**Escherichia coli 3-dehydroquinate synthase (aroB) [P07639]**

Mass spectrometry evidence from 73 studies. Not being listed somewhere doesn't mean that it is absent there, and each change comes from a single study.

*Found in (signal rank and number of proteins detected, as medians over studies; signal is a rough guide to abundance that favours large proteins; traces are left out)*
- biofilm	rank 630 of 2100 (2 studies, 500 to 770)
- cultured cells (Escherichia coli with Escherichia phage hildybeyeler)	rank 680 of 2400 (1 study)
- cultured cells (Escherichia coli with Escherichia virus T7)	rank 740 of 2700 (1 study)
- cultured cells	rank 680 of 1700 (64 studies, middle half 580 to 840)
- cultured cells (Escherichia coli with Eggerthella lenta)	rank 710 of 1300 (1 study)
- adhered cells	rank 680 of 1000 (1 study)
- cultured cells (Escherichia coli with Piromyces finnis)	rank 1000 of 1600 (1 study)

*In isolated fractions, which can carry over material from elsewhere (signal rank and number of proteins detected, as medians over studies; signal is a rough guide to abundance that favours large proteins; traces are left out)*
- cultured cells, soluble fraction	rank 350 of 2100 (1 study)
- cultured cells, protein aggregates	rank 450 of 2400 (1 study)
- cultured cells, insoluble fraction	rank 370 of 1600 (2 studies, 200 to 540)

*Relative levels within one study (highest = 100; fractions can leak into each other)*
- fractions of cultured cells: membrane vesicles 100, membrane vesicles, gradient fraction 8 98, membrane vesicles, gradient fraction 7 82, membrane vesicles, gradient fraction 10 80, down to membrane vesicles, gradient fraction 3 37

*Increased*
- 5x rnpA49 amplification vs rnpA49 parent, both at 40 C, in Escherichia coli K-12 MG1655 cultures: 1.3× (n=2)
- Resc4 expression vs natural metC expression, in soluble fraction of E. coli delta metC cells grown in minimal medium to stationary phase: 1.5× (n=3)
- 0.05 mM IPTG vs no IPTG, phaB plasmid, in engineered E. coli strain MX203 cultures: 1.8× (n=3)
- 0.5 mM IPTG vs no IPTG, phaB plasmid, in engineered E. coli strain MX203 cultures: 1.7× (n=3)

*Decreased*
- evolved K4Me1 vs K4e parental strain, during mevalonate production, in engineered formatotrophic Escherichia coli K4 strains carrying the mevalonate pathway plasmid: 2.1× (n=4)
- glucose plus casamino acids vs glucose only, strain LY177, in Escherichia coli cells grown in M9 minimal medium: 1.6× (n=3)

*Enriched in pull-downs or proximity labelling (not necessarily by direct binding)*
- phosphohistidine analog probe pull-down vs methyl control probe pull-down, in photoaffinity probe streptavidin pull-downs from Escherichia coli K-12 lysate: 7.2× (n=3)